AEBP1, AE binding protein 1, Felis catus

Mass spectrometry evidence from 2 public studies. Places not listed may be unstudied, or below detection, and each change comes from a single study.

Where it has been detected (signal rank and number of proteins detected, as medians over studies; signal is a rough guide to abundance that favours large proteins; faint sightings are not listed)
connective tissue: #460 of 1800 (1 study)
renal medulla: #1300 of 2400 (1 study)
renal cortex: #1800 of 2600 (1 study)